**A0A075B7H9 Ig-like domain-containing protein in Sus scrofa**

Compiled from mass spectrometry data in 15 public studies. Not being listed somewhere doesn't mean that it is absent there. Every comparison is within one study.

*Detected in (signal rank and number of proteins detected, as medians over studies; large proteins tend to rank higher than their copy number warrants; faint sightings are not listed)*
- lung [no. 42 of 6100 (1 study)]
- blood serum [no. 21 of 320 (1 study)]
- breast [no. 110 of 2200 (1 study)]
- ileal contents [no. 53 of 270 (1 study)]
- lung [no. 120 of 920 (1 study)]
- cecum [no. 370 of 3500 (1 study)]
- stomach pylorus [no. 390 of 3000 (1 study)]
- ileum [no. 450 of 3300 (1 study)]
- proximal colon [no. 480 of 3500 (1 study)]
- stomach fundus [no. 430 of 2400 (1 study)]
- cerebrospinal fluid [no. 250 of 740 (1 study)]
- liver [no. 600 of 1900 (1 study)]
- heart [no. 750 of 2400 (1 study)]
- distal colon [no. 1000 of 3200 (1 study)]
- duodenum [no. 2000 of 3500 (1 study)]
- pancreas [no. 3400 of 6000 (1 study)]
- pituitary gland [no. 4000 of 6400 (1 study)]

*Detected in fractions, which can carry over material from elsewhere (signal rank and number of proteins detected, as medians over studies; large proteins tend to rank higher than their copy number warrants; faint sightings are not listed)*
- blood serum, depleted of abundant proteins [no. 60 of 390 (1 study)]
- blood plasma, depleted of abundant proteins [no. 76 of 620 (2 studies, 23 to 130)]
- breast, decellularized extracellular matrix [no. 120 of 1300 (1 study)]
- milk, extracellular vesicles [no. 61 of 280 (1 study)]